# BT_0227 OMP_b-brl domain-containing protein, Bacteroides thetaiotaomicron

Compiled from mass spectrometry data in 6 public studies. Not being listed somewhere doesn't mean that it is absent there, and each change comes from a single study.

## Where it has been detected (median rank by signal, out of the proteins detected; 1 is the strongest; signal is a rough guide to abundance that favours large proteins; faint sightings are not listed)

cultured cells (Bacteroides thetaiotaomicron with Agathobacter rectalis) — #470 of 2000 (1 study)
cultured cells — #530 of 1900 (4 studies, 61 to 690)

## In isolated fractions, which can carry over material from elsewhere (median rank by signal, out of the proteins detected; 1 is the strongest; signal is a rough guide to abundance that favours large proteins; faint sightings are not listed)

cultured cells, membranes — #17 of 3200 (1 study)
cultured cells, outer membrane vesicles — #10 of 760 (1 study)

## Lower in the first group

whole cells of Bacteroides thetaiotaomicron VPI-5482 | BT1221 (G6PDH) deletion vs wild type | 3.8-fold (n=6)
whole cells of Bacteroides thetaiotaomicron VPI-5482 | rokA (glucokinase) deletion vs wild type | 3.2-fold (n=5)
whole cells of Bacteroides thetaiotaomicron VPI-5482 | rokA deletion in ppGpp0 background vs ppGpp0 alone | 3.4-fold (n=6)